# Macaca fascicularis TTC7B (Tetratricopeptide repeat domain 7B) [A0A2K5UAM0]

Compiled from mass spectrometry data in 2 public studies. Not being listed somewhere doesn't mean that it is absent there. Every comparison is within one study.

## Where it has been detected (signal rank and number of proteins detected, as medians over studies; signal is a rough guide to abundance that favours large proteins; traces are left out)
cerebral cortex: no. 1400 of 5300 (1 study)
spinal cord: no. 2300 of 5200 (1 study)

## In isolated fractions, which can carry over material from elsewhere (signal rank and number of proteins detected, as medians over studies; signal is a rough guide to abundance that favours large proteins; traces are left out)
cerebral cortex, synaptosomes: no. 2100 of 7900 (1 study)